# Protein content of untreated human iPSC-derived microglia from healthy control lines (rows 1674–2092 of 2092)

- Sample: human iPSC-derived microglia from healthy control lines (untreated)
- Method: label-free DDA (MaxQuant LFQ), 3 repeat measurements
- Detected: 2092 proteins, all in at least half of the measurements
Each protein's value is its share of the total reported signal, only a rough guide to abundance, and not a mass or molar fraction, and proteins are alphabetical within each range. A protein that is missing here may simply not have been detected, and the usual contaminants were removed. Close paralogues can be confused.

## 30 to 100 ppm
BRISC complex subunit Abraxas 2 (ABRAXAS2) [Q15018]; Long-chain-fatty-acid--CoA ligase 4 (ACSL4) [O60488]; Adenosine kinase (ADK) [P55263]; ADP-ribosylhydrolase ARH3 (ADPRS) [Q9NX46]; Proteasomal ubiquitin receptor ADRM1 (ADRM1) [Q16186]; Adenylosuccinate lyase (ADSL) [P30566]; AH receptor-interacting protein (AIP) [O00170]; Retinal dehydrogenase 2 (ALDH1A2) [O94788]; Aldehyde dehydrogenase X, mitochondrial (ALDH1B1) [P30837]; Polyunsaturated fatty acid 5-lipoxygenase (ALOX5) [P09917]; Anoctamin-6 (ANO6) [Q4KMQ2]; AP-3 complex subunit sigma-1 (AP3S1) [Q92572]; Apolipoprotein L2 (APOL2) [Q9BQE5]; Arfaptin-1 (ARFIP1) [P53367]; Rho guanine nucleotide exchange factor 1 (ARHGEF1) [Q92888]; Rho guanine nucleotide exchange factor 6 (ARHGEF6) [Q15052]; Autophagy protein 5 (ATG5) [Q9H1Y0]; Ataxin-2-like protein (ATXN2L) [Q8WWM7]; BAG family molecular chaperone regulator 3 (BAG3) [O95817]; Large proline-rich protein BAG6 (BAG6) [P46379]; Bcl-2-associated transcription factor 1 (BCLAF1) [Q9NYF8]; Dehydrogenase/reductase SDR family member 6 (BDH2) [Q9BUT1].
BLOC-1-related complex subunit 6 (BORCS6) [Q96GS4]; Lys-63-specific deubiquitinase BRCC36 (BRCC3) [P46736]; BRO1 domain-containing protein BROX (BROX) [Q5VW32]; Mitotic checkpoint protein BUB3 (BUB3) [O43684]; Caspase-4 (CASP4) [P49662]; CD2-associated protein (CD2AP) [Q9Y5K6]; Myeloid cell surface antigen CD33 (CD33) [P20138]; Centrosomal protein of 170 kDa (CEP170) [Q5SW79]; Chitinase-3-like protein 1 (CHI3L1) [P36222]; Creatine kinase B-type (CKB) [P12277]; Clathrin light chain B (CLTB) [P09497]; CCHC-type zinc finger nucleic acid binding protein (CNBP) [P62633]; COMM domain-containing protein 5 (COMMD5) [Q9GZQ3]; COP9 signalosome complex subunit 3 (COPS3) [Q9UNS2]; Cleavage and polyadenylation specificity factor subunit 6 (CPSF6) [Q16630]; Cullin-2 (CUL2) [Q13617]; Cullin-3 (CUL3) [Q13618]; Plasma membrane ascorbate-dependent reductase CYBRD1 (CYBRD1) [Q53TN4]; Dynactin subunit 3 (DCTN3) [O75935]; Protein DEK (DEK) [P35659]; D-glutamate cyclase, mitochondrial (DGLUCY) [H0YB09]; DnaJ homolog subfamily C member 8 (DNAJC8) [O75937].
DNA (cytosine-5)-methyltransferase 1 (DNMT1) [P26358]; Dipeptidyl peptidase 9 (DPP9) [Q86TI2]; Thymidylate kinase (DTYMK) [P23919]; Cytoplasmic dynein 1 light intermediate chain 1 (DYNC1LI1) [Q9Y6G9]; Translation initiation factor eIF2B subunit gamma (EIF2B3) [Q9NR50]; Eukaryotic translation initiation factor 3 subunit H (EIF3H) [O15372]; Eukaryotic translation initiation factor 3 subunit K (EIF3K) [Q9UBQ5]; Eukaryotic translation initiation factor 3 subunit L (EIF3L) [Q9Y262]; Bis(5'-adenosyl)-triphosphatase ENPP4 (ENPP4/ENPP7) [Q9Y6X5]; Exocyst complex component 4 (EXOC4) [Q96A65]; Protein FAM136A (FAM136A) [Q96C01]; Protein FAM98B (FAM98B) [Q52LJ0]; Phenylalanine--tRNA ligase alpha subunit (FARSA) [Q9Y285]; Peptidyl-prolyl cis-trans isomerase FKBP8 (FKBP8) [Q14318]; Filamin-B (FLNB) [O75369]; FUN14 domain-containing protein 2 (FUNDC2) [Q9BWH2]; Ras GTPase-activating protein-binding protein 2 (G3BP2) [Q9UN86]; Guanylate-binding protein 1 (GBP1) [P32455]; Glutamine--fructose-6-phosphate aminotransferase [isomerizing] 1 (GFPT1) [Q06210]; Golgi SNAP receptor complex member 2 (GOSR2) [O14653]; Glycerol-3-phosphate dehydrogenase 1-like protein (GPD1L) [Q8N335]; G protein-regulated inducer of neurite outgrowth 3 (GPRIN3) [Q6ZVF9].
GrpE protein homolog 1, mitochondrial (GRPEL1) [Q9HAV7]; Hepatocyte growth factor-regulated tyrosine kinase substrate (HGS) [O14964]; HLA class I histocompatibility antigen, A alpha chain (HLA-A) [P04439]; Heat shock factor-binding protein 1 (HSBP1) [O75506]; Voltage-gated hydrogen channel 1 (HVCN1) [Q96D96]; Insulin-degrading enzyme (IDE) [P14735]; Pro-interleukin-16 (IL16) [Q14005]; Integrin alpha-V (ITGAV) [P06756]; Purine nucleoside phosphorylase LACC1 (LACC1) [Q8IV20]; Endoribonuclease LACTB2 (LACTB2) [Q53H82]; Lipoprotein lipase (LPL) [P06858]; Leucine-rich melanocyte differentiation-associated protein (LRMDA) [Q9H2I8]; U6 snRNA-associated Sm-like protein LSm1 (LSM1) [O15116]; U6 snRNA-associated Sm-like protein LSm3 (LSM3) [P62310]; Putative RNA-binding protein Luc7-like 2 (LUC7L2) [Q9Y383]; Dual specificity mitogen-activated protein kinase kinase 1 (MAP2K1) [Q02750]; Dual specificity mitogen-activated protein kinase kinase 2 (MAP2K2) [P36507]; Methionine--tRNA ligase, cytoplasmic (MARS1) [P56192]; Mitochondrial antiviral-signaling protein (MAVS) [Q7Z434]; Membrane-bound acylglycerophosphatidylinositol O-acyltransferase MBOAT7 (MBOAT7) [Q96N66]; Monoglyceride lipase (MGLL) [Q99685]; Methylmalonyl-CoA mutase, mitochondrial (MMUT) [P22033].
Motile sperm domain-containing protein 2 (MOSPD2) [Q8NHP6]; Small ribosomal subunit protein mS40 (MRPS18B) [Q9Y676]; N-alpha-acetyltransferase 50 (NAA50) [Q9GZZ1]; NAD kinase (NADK) [O95544]; NADH dehydrogenase [ubiquinone] 1 alpha subcomplex subunit 12 (NDUFA12) [Q9UI09]; Ubiquitin-like protein NEDD8 (NEDD8) [Q15843]; Nestin (NES) [P48681]; Protein NipSnap homolog 3A (NIPSNAP3A) [Q9UFN0]; N-myc-interactor (NMI) [Q13287]; Sterol-4-alpha-carboxylate 3-dehydrogenase, decarboxylating (NSDHL) [Q15738]; Protein OS-9 (OS9) [Q13438]; Oxysterol-binding protein-related protein 8 (OSBPL8) [Q9BZF1]; Polyadenylate-binding protein 2 (PABPN1) [Q86U42]; Platelet-activating factor acetylhydrolase IB subunit alpha1 (PAFAH1B3) [Q15102]; Bifunctional 3'-phosphoadenosine 5'-phosphosulfate synthase 1 (PAPSS1) [O43252]; Propionyl-CoA carboxylase beta chain, mitochondrial (PCCB) [P05166]; 28 kDa heat- and acid-stable phosphoprotein (PDAP1) [Q13442]; [Pyruvate dehydrogenase [acetyl-transferring]]-phosphatase 1, mitochondrial (PDP1) [Q9P0J1]; Peroxisomal biogenesis factor 19 (PEX19) [P40855]; Prefoldin subunit 5 (PFDN5) [Q99471]; Type 1 phosphatidylinositol 4,5-bisphosphate 4-phosphatase (PIP4P1) [Q86T03]; Plasminogen receptor (KT) (PLGRKT) [Q9HBL7].
Mitochondrial-processing peptidase subunit alpha (PMPCA) [Q10713]; Probable thioesterase PNKD (PNKD) [Q8N490]; Phosphopantothenate--cysteine ligase (PPCS) [Q9HAB8]; Protein phosphatase 1 regulatory subunit 12A (PPP1R12A) [O14974]; Protein kinase C alpha type (PRKCA) [P17252]; Proteasome subunit beta type-5 (PSMB5) [P28074]; Proteasome activator complex subunit 3 (PSME3) [P61289]; Peptidyl-tRNA hydrolase 2, mitochondrial (PTRH2) [Q9Y3E5]; Transcriptional regulator protein Pur-beta (PURB) [Q96QR8]; Ras-related protein Rab-5A (RAB5A) [P20339]; Ran-binding protein 3 (RANBP3) [Q9H6Z4]; Ras-related protein Rap-2a (RAP2A) [P10114]; Ras GTPase-activating protein 1 (RASA1) [P20936]; RNA-binding protein 14 (RBM14) [Q96PK6]; Raftlin (RFTN1) [Q14699]; Regulator of microtubule dynamics protein 1 (RMDN1) [Q96DB5]; RuvB-like 1 (RUVBL1) [Q9Y265]; Sec1 family domain-containing protein 1 (SCFD1) [Q8WVM8]; Protein transport protein Sec24C (SEC24C) [P53992]; Selenoprotein H (SELENOH) [Q8IZQ5]; Splicing factor 3B subunit 2 (SF3B2) [Q13435]; Small glutamine-rich tetratricopeptide repeat-containing protein alpha (SGTA) [O43765].
SID1 transmembrane family member 2 (SIDT2) [Q8NBJ9]; Sialin (SLC17A5) [Q9NRA2]; Proton-coupled folate transporter (SLC46A1) [Q96NT5]; Sodium/hydrogen exchanger 9 (SLC9A9) [Q8IVB4]; Solute carrier organic anion transporter family member 2B1 (SLCO2B1) [O94956]; STE20-like serine/threonine-protein kinase (SLK) [Q9H2G2]; Sorting nexin-4 (SNX4) [O95219]; Protein SON (SON) [P18583]; C-Jun-amino-terminal kinase-interacting protein 4 (SPAG9) [O60271]; SPARC (SPARC) [P09486]; Osteopontin (SPP1) [P10451]; Signal recognition particle subunit SRP68 (SRP68) [Q9UHB9]; Signal recognition particle receptor subunit alpha (SRPRA) [P08240]; Signal recognition particle receptor subunit beta (SRPRB) [Q9Y5M8]; Serine/arginine repetitive matrix protein 2 (SRRM2) [Q9UQ35]; Serrate RNA effector molecule homolog (SRRT) [Q9BXP5]; Serine/arginine-rich splicing factor 9 (SRSF9) [Q13242]; Stromal interaction molecule 1 (STIM1) [Q13586]; Tapasin (TAPBP) [O15533]; Transcription elongation factor A protein-like 3 (TCEAL3/TCEAL5/TCEAL6) [Q969E4]; THUMP domain-containing protein 1 (THUMPD1) [Q9NXG2]; TIP41-like protein (TIPRL) [O75663].
Transmembrane 7 superfamily member 3 (TM7SF3) [Q9NS93]; Protein disulfide-isomerase TMX3 (TMX3) [Q96JJ7]; Tumor necrosis factor alpha-induced protein 2 (TNFAIP2) [Q03169]; E3 ubiquitin-protein ligase TRIM47 (TRIM47) [Q96LD4]; Multifunctional methyltransferase subunit TRM112-like protein (TRMT112) [Q9UI30]; Translin (TSN) [Q15631]; Ubiquitin-conjugating enzyme E2 K (UBE2K) [P61086]; Ubiquitin-conjugating enzyme E2 variant 1 (UBE2V1) [Q13404]; Regulator of nonsense transcripts 1 (UPF1) [Q92900]; Vacuolar protein sorting-associated protein 18 homolog (VPS18) [Q9P253]; Vacuolar protein-sorting-associated protein 25 (VPS25) [Q9BRG1]; Vacuolar protein sorting-associated protein 26C (VPS26C) [O14972]; Vacuolar protein sorting-associated protein 33A (VPS33A) [Q96AX1]; Vacuolar protein sorting-associated protein 45 (VPS45) [Q9NRW7]; WD repeat- and FYVE domain-containing protein 4 (WDFY4) [Q6ZS81].

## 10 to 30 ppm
AP2-associated protein kinase 1 (AAK1) [Q2M2I8]; L-aminoadipate-semialdehyde dehydrogenase-phosphopantetheinyl transferase (AASDHPPT) [Q9NRN7]; Apoptotic chromatin condensation inducer in the nucleus (ACIN1) [Q9UKV3]; ADAMTS-like protein 4 (ADAMTSL4) [Q6UY14]; Axin interactor, dorsalization-associated protein (AIDA) [Q96BJ3]; A-kinase anchor protein 13 (AKAP13) [Q12802]; A-kinase anchor protein 9 (AKAP9) [Q99996]; Serine/threonine-protein phosphatase 6 regulatory ankyrin repeat subunit B (ANKRD44) [Q8N8A2]; Methylthioribulose-1-phosphate dehydratase (APIP) [Q96GX9]; ADP-ribosylation factor 5 (ARF5) [P84085]; ADP-ribosylation factor GTPase-activating protein 1 (ARFGAP1) [Q8N6T3]; ADP-ribosylation factor GTPase-activating protein 2 (ARFGAP2) [Q8N6H7]; Rho GTPase-activating protein 45 (ARHGAP45) [Q92619]; Rho guanine nucleotide exchange factor 7 (ARHGEF7) [Q14155]; Ataxin-2 (ATXN2) [Q99700]; BAG family molecular chaperone regulator 5 (BAG5) [Q9UL15].
Brain acid soluble protein 1 (BASP1) [P80723]; B-cell receptor-associated protein 29 (BCAP29) [Q9UHQ4]; B-cell linker protein (BLNK) [Q8WV28]; Biogenesis of lysosome-related organelles complex 1 subunit 5 (BLOC1S5) [Q8TDH9]; Caspase-3 (CASP3) [P42574]; Coiled-coil and C2 domain-containing protein 1B (CC2D1B) [Q5T0F9]; Scavenger receptor cysteine-rich type 1 protein M160 (CD163L1) [Q9NR16]; Ceramide transfer protein (CERT1) [Q9Y5P4]; MICOS complex subunit MIC25 (CHCHD6) [Q9BRQ6]; Chromodomain-helicase-DNA-binding protein 4 (CHD4) [Q14839]; Charged multivesicular body protein 3 (CHMP3) [Q9Y3E7]; Chloride channel CLIC-like protein 1 (CLCC1) [Q96S66]; Cytochrome c oxidase assembly factor 7 (COA7) [Q96BR5]; Beta-crystallin B1 (CRYBB1) [P53674]; Cold shock domain-containing protein E1 (CSDE1) [O75534]; Casein kinase II subunit alpha (CSNK2A1/CSNK2A3) [P68400].
Cullin-4B (CUL4B) [Q13620]; Probable ATP-dependent RNA helicase DDX6 (DDX6) [P26196]; Differentially expressed in FDCP 6 homolog (DEF6) [Q9H4E7]; Dehydrogenase/reductase SDR family member 1 (DHRS1) [Q96LJ7]; Endoribonuclease Dicer (DICER1) [Q9UPY3]; DmX-like protein 2 (DMXL2) [Q8TDJ6]; DnaJ homolog subfamily B member 6 (DNAJB6/DNAJB2/DNAJB8) [O75190]; DnaJ homolog subfamily C member 7 (DNAJC7) [Q99615]; Dystrobrevin alpha (DTNA/DTNB) [Q9Y4J8]; Cytoplasmic dynein 1 light intermediate chain 2 (DYNC1LI2) [O43237]; 116 kDa U5 small nuclear ribonucleoprotein component (EFTUD2) [Q15029]; EH domain-binding protein 1-like protein 1 (EHBP1L1) [Q8N3D4]; Interferon-induced, double-stranded RNA-activated protein kinase (EIF2AK2) [P19525]; Eukaryotic translation initiation factor 5B (EIF5B) [O60841]; ER membrane protein complex subunit 2 (EMC2) [Q15006]; Mammalian ependymin-related protein 1 (EPDR1) [Q9UM22].
Epsin-1 (EPN1/EPN3) [Q9Y6I3]; Erbin (ERBIN) [Q96RT1]; Electron transfer flavoprotein-ubiquinone oxidoreductase, mitochondrial (ETFDH) [Q16134]; Exocyst complex component 8 (EXOC8) [Q8IYI6]; Constitutive coactivator of PPAR-gamma-like protein 1 (FAM120A) [Q9NZB2]; High affinity immunoglobulin gamma Fc receptor I (FCGR1A/FCGR1BP) [P12314]; Farnesyl pyrophosphate synthase (FDPS) [P14324]; FYVE, RhoGEF and PH domain-containing protein 2 (FGD2) [Q7Z6J4]; Flotillin-1 (FLOT1) [O75955]; Formin-like protein 2 (FMNL2) [Q96PY5]; Fibronectin (FN1) [P02751]; Ketosamine-3-kinase (FN3KRP) [Q9HA64]; Protein farnesyltransferase/geranylgeranyltransferase type-1 subunit alpha (FNTA) [P49354]; FYN-binding protein 1 (FYB1) [O15117]; Golgi apparatus protein 1 (GLG1) [Q92896]; Glycolipid transfer protein (GLTP) [Q9NZD2].
GEM-interacting protein (GMIP) [Q9P107]; Golgin subfamily A member 3 (GOLGA3) [Q08378]; Glypican-4 (GPC4) [O75487]; COP9 signalosome complex subunit 1 (GPS1) [Q13098]; GRAM domain-containing protein 4 (GRAMD4) [Q6IC98]; Hepatoma-derived growth factor-related protein 2 (HDGFL2/HDGFL3) [Q7Z4V5]; Haloacid dehalogenase-like hydrolase domain-containing protein 3 (HDHD3) [Q9BSH5]; Probable E3 ubiquitin-protein ligase HERC4 (HERC4) [Q5GLZ8]; High mobility group protein HMGI-C (HMGA2) [P52926]; Non-histone chromosomal protein HMG-14 (HMGN1) [P05114]; Non-histone chromosomal protein HMG-17 (HMGN2/HMGN3) [P05204]; Protein HTATIP2 (HTATIP2) [Q9BUP3]; Isocitrate dehydrogenase [NAD] subunit gamma, mitochondrial (IDH3G) [P51553]; Interferon-induced 35 kDa protein (IFI35) [P80217]; Interferon-induced protein with tetratricopeptide repeats 3 (IFIT3) [O14879]; Inhibitor of nuclear factor kappa-B kinase subunit beta (IKBKB) [O14920].
Immunity-related GTPase family Q protein (IRGQ) [Q8WZA9]; Iron-sulfur cluster assembly enzyme ISCU (ISCU) [Q9H1K1]; Uncharacterized protein KIAA0930 (KIAA0930) [Q6ICG6]; Kinesin-like protein KIF13B (KIF13B) [Q9NQT8]; Kinesin light chain 1 (KLC1) [Q07866]; Keratin, type I cytoskeletal 19 (KRT19) [P08727]; EKC/KEOPS complex subunit LAGE3 (LAGE3) [Q14657]; Complex III assembly factor LYRM7 (LYRM7) [Q5U5X0]; MAP7 domain-containing protein 1 (MAP7D1) [Q3KQU3]; MARCKS-related protein (MARCKSL1) [P49006]; Myelin basic protein (MBP) [P02686]; Methyl-CpG-binding protein 2 (MECP2) [P51608]; Melanoma inhibitory activity protein 2 (MIA2) [Q96PC5]; Transport and Golgi organization protein 1 homolog (MIA3) [Q5JRA6]; Microphthalmia-associated transcription factor (MITF) [O75030]; Small ribosomal subunit protein mS27 (MRPS27) [Q92552].
Small ribosomal subunit protein mS34 (MRPS34) [P82930]; Interferon-induced GTP-binding protein Mx1 (MX1) [P20591]; Myosin-10 (MYH10) [P35580]; N-alpha-acetyltransferase 10 (NAA10) [P41227]; Nuclear factor NF-kappa-B p105 subunit (NFKB1) [P19838]; BOS complex subunit NOMO2 (NOMO2/NOMO1/NOMO3) [Q5JPE7]; Nucleolar protein 56 (NOP56) [O00567]; Nucleolar protein 58 (NOP58) [Q9Y2X3]; RNA cytosine C(5)-methyltransferase NSUN2 (NSUN2) [Q08J23]; 5'-nucleotidase domain-containing protein 1 (NT5DC1) [Q5TFE4]; Nuclear ubiquitous casein and cyclin-dependent kinase substrate 1 (NUCKS1) [Q9H1E3]; Nuclear mitotic apparatus protein 1 (NUMA1) [Q14980]; Nuclear pore complex protein Nup214 (NUP214) [P35658]; 2'-5'-oligoadenylate synthase 3 (OAS3) [Q9Y6K5]; Opioid growth factor receptor (OGFR) [Q9NZT2]; Opioid growth factor receptor-like protein 1 (OGFRL1) [Q5TC84].
Optineurin (OPTN) [Q96CV9]; Oxysterol-binding protein-related protein 11 (OSBPL11) [Q9BXB4]; Oxysterol-binding protein-related protein 1 (OSBPL1A) [Q9BXW6]; Succinyl-CoA:3-ketoacid coenzyme A transferase 1, mitochondrial (OXCT1) [P55809]; Prolyl 3-hydroxylase 1 (P3H1) [Q32P28]; 4'-phosphopantetheine phosphatase (PANK4) [Q9NVE7]; Protein mono-ADP-ribosyltransferase PARP14 (PARP14) [Q460N5]; Protein PAT1 homolog 1 (PATL1) [Q86TB9]; PDZ and LIM domain protein 1 (PDLIM1) [O00151]; Serine/threonine-protein phosphatase PGAM5, mitochondrial (PGAM5) [Q96HS1]; PHD finger-like domain-containing protein 5A (PHF5A) [Q7RTV0]; Phosphoinositide 3-kinase adapter protein 1 (PIK3AP1) [Q6ZUJ8]; Phosphatidylinositol 3-kinase regulatory subunit alpha (PIK3R1) [P27986]; Serine/threonine-protein kinase N1 (PKN1) [Q16512]; Phospholipase A-2-activating protein (PLAA) [Q9Y263]; Procollagen-lysine,2-oxoglutarate 5-dioxygenase 1 (PLOD1) [Q02809].
Plexin-B2 (PLXNB2) [O15031]; Phosphomevalonate kinase (PMVK) [Q15126]; Liprin-alpha-1 (PPFIA1) [Q13136]; Peptidyl-prolyl cis-trans isomerase D (PPID) [Q08752]; Peptidyl-prolyl cis-trans isomerase H (PPIH) [O43447]; Protein phosphatase 1F (PPM1F) [P49593]; Protein phosphatase inhibitor 2 (PPP1R2/PPP1R2B) [P41236]; Neurabin-2 (PPP1R9B) [Q96SB3]; Serine/threonine-protein phosphatase 6 regulatory subunit 3 (PPP6R3) [Q5H9R7]; Pre-mRNA-processing-splicing factor 8 (PRPF8) [Q6P2Q9]; Protein PRRC2C (PRRC2C) [Q9Y520]; Proline-serine-threonine phosphatase-interacting protein 2 (PSTPIP2) [Q9H939]; Receptor-type tyrosine-protein phosphatase epsilon (PTPRE) [P23469]; Paxillin (PXN) [P49023]; Rab3 GTPase-activating protein catalytic subunit (RAB3GAP1) [Q15042]; Ras-related protein Rab-5B (RAB5B) [P61020].
Rab-like protein 6 (RABL6) [Q3YEC7]; E3 SUMO-protein ligase RanBP2 (RANBP2) [P49792]; Ran GTPase-activating protein 1 (RANGAP1) [P46060]; RNA-binding protein 15 (RBM15) [Q96T37]; RNA-binding protein 25 (RBM25) [P49756]; RNA-binding protein 47 (RBM47) [A0AV96]; Retinol dehydrogenase 13 (RDH13) [Q8NBN7]; Protein S100-A8 (S100A8) [P05109]; SAM domain-containing protein SAMSN-1 (SAMSN1) [Q9NSI8]; Protein transport protein Sec16A (SEC16A) [O15027]; Translocation protein SEC62 (SEC62) [Q99442]; Splicing factor 3B subunit 6 (SF3B6) [Q9Y3B4]; SH3 domain-containing kinase-binding protein 1 (SH3KBP1) [Q96B97]; Signal-induced proliferation-associated protein 1 (SIPA1) [Q96FS4]; Neutral amino acid transporter B(0) (SLC1A5) [Q15758]; Stromal membrane-associated protein 2 (SMAP2) [Q8WU79].
U5 small nuclear ribonucleoprotein 200 kDa helicase (SNRNP200) [O75643]; Spartin (SPART) [Q8N0X7]; Signal recognition particle subunit SRP72 (SRP72) [O76094]; Serine racemase (SRR) [Q9GZT4]; Serine/arginine repetitive matrix protein 1 (SRRM1) [Q8IYB3]; Serine/arginine-rich splicing factor 4 (SRSF4) [Q08170]; Signal transducing adapter molecule 1 (STAM) [Q92783]; StAR-related lipid transfer protein 3 (STARD3) [Q14849]; Double-stranded RNA-binding protein Staufen homolog 1 (STAU1) [O95793]; Dolichyl-diphosphooligosaccharide--protein glycosyltransferase subunit STT3A (STT3A) [P46977]; Dolichyl-diphosphooligosaccharide--protein glycosyltransferase subunit STT3B (STT3B) [Q8TCJ2]; Small ubiquitin-related modifier 1 (SUMO1/SUMO1P1) [P63165]; Synapse-associated protein 1 (SYAP1) [Q96A49]; Symplekin (SYMPK) [Q92797]; TBC1 domain family member 10B (TBC1D10B) [Q4KMP7]; TBC1 domain family member 5 (TBC1D5) [Q92609].
TBC1 domain family member 9B (TBC1D9B) [Q66K14]; Trans-Golgi network integral membrane protein 2 (TGOLN2) [O43493]; Nucleolysin TIAR (TIAL1) [Q01085]; DNA topoisomerase 1 (TOP1) [P11387]; Cdc42-interacting protein 4 (TRIP10) [Q15642]; Tetratricopeptide repeat protein 38 (TTC38) [Q5R3I4]; Ubiquilin-2 (UBQLN2) [Q9UHD9]; E3 ubiquitin-protein ligase UBR4 (UBR4) [Q5T4S7]; Ubiquitin recognition factor in ER-associated degradation protein 1 (UFD1) [Q92890]; Uridine phosphorylase 1 (UPP1) [Q16831]; WD repeat-containing protein 44 (WDR44) [Q5JSH3]; Wolframin (WFS1) [O76024]; YTH domain-containing family protein 3 (YTHDF3/YTHDF1) [Q7Z739]; Zinc finger CCCH domain-containing protein 4 (ZC3H4) [Q9UPT8]; Zinc finger CCCH-type antiviral protein 1 (ZC3HAV1) [Q7Z2W4].

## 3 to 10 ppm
A0A2R8Y611; Arf-GAP with coiled-coil, ANK repeat and PH domain-containing protein 2 (ACAP2) [Q15057]; Afadin (AFDN) [P55196]; Succinate-semialdehyde dehydrogenase, mitochondrial (ALDH5A1) [P51649]; Armadillo repeat-containing X-linked protein 3 (ARMCX3) [Q9UH62]; CDKN2A-interacting protein (CDKN2AIP) [Q9NXV6]; CLIP-associating protein 2 (CLASP2) [O75122]; Carnitine O-acetyltransferase (CRAT) [P43155]; Quinone oxidoreductase-like protein 1 (CRYZL1) [O95825].
DnaJ homolog subfamily B member 12 (DNAJB12) [Q9NXW2]; Dysbindin (DTNBP1) [Q96EV8]; Protein FAM114A2 (FAM114A2) [Q9NRY5]; ADP-ribosylation factor-binding protein GGA2 (GGA2) [Q9UJY4]; Mannose-1-phosphate guanylyltransferase catalytic subunit beta (GMPPB) [Q9Y5P6]; Golgin subfamily A member 2 (GOLGA2) [Q08379]; E3 ubiquitin-protein ligase HUWE1 (HUWE1) [Q7Z6Z7]; Importin-9 (IPO9) [Q96P70]; Kinesin-like protein KIF1B (KIF1B) [O60333].
Kinesin-like protein KIF2A (KIF2A) [O00139]; Phospholysine phosphohistidine inorganic pyrophosphate phosphatase (LHPP) [Q9H008]; Leucine-rich repeat-containing protein 41 (LRRC41) [Q15345]; Protein LSM14 homolog A (LSM14A) [Q8ND56]; Luc7-like protein 3 (LUC7L3) [O95232]; Leucine zipper protein 1 (LUZP1) [Q86V48]; Melanoma-associated antigen D2 (MAGED2) [Q9UNF1]; Mitogen-activated protein kinase kinase kinase kinase 4 (MAP4K4) [O95819]; Megakaryocyte-associated tyrosine-protein kinase (MATK) [P42679].
Corrinoid adenosyltransferase MMAB (MMAB) [Q96EY8]; Unconventional myosin-Ic (MYO1C) [O00159]; Glucocorticoid receptor (NR3C1) [P04150]; NEDD8 ultimate buster 1 (NUB1) [Q9Y5A7]; Oxysterol-binding protein-related protein 3 (OSBPL3) [Q9H4L5]; Oxidation resistance protein 1 (OXR1) [Q8N573]; Pinin (PNN) [Q9H307]; Protein phosphatase 1 regulatory subunit 12C (PPP1R12C) [Q9BZL4]; Phosphoribosyl pyrophosphate synthase-associated protein 2 (PRPSAP2) [O60256].
Proteasome inhibitor PI31 subunit (PSMF1) [Q92530]; Replication protein A 70 kDa DNA-binding subunit (RPA1) [P27694]; Ras-related protein R-Ras (RRAS) [P10301]; Sphingosine-1-phosphate phosphatase 1 (SGPP1) [Q9BX95]; Kanadaptin (SLC4A1AP) [Q9BWU0]; SRA stem-loop-interacting RNA-binding protein, mitochondrial (SLIRP) [Q9GZT3]; Structural maintenance of chromosomes protein 3 (SMC3) [Q9UQE7]; Nuclear autoantigen Sp-100 (SP100) [P23497]; RISC-loading complex subunit TARBP2 (TARBP2) [Q15633].
TBC1 domain family member 2B (TBC1D2B) [Q9UPU7]; Transcription elongation regulator 1 (TCERG1) [O14776]; E3 ubiquitin-protein ligase TRIP12 (TRIP12) [Q14669]; Gamma-tubulin complex component 2 (TUBGCP2) [Q9BSJ2]; Y-box-binding protein 3 (YBX3) [P16989]; Zinc finger CCCH domain-containing protein 11A (ZC3H11A/ZC3H11B) [O75152]; Zinc finger E-box-binding homeobox 2 (ZEB2/ZEB1) [O60315].

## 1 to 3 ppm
Ankyrin repeat domain-containing protein 34C (ANKRD34C) [P0C6C1]; Acyloxyacyl hydrolase (AOAH) [P28039]; ATPase inhibitor, mitochondrial (ATP5IF1) [Q9UII2]; Multifunctional protein CAD (CAD) [P27708]; Serine/threonine-protein kinase Nek9 (NEK9) [Q8TD19]; U4/U6.U5 tri-snRNP-associated protein 1 (SART1) [O43290]; Nonsense-mediated mRNA decay factor SMG8 (SMG8) [Q8ND04].